ER membrane protein complex subunit 10 (CELE_Y43F8C.7), Caenorhabditis elegans

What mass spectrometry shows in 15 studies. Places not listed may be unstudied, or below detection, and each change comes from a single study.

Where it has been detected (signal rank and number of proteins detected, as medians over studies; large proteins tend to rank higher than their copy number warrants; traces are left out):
whole body [#1800 of 5100 (4 studies, 1400 to 2700)]
larva [#1600 of 3300 (1 study)]
whole organism [#2100 of 4800 (4 studies, 2000 to 2200)]
dauer larva [#1800 of 3100 (1 study)]
whole animal [#3000 of 6000 (1 study)]
young adult [#2800 of 5200 (2 studies, 2300 to 3400)]

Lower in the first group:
whole L1 larvae of Caenorhabditis elegans lin-52(n771) mutants; UV-B (60 mJ/cm2, 6 h) vs mock treatment: 1.5× (n=5)
insoluble fraction of lysate from non-synchronized hsp-17 deletion Caenorhabditis elegans heated at 37 °C; added Sip1 vs no added chaperone: 2.9× (n=4)

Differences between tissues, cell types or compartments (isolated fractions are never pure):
Caenorhabditis elegans; gonad vs intestine, tissue pooled from five worms: 2.1× lower (n=4)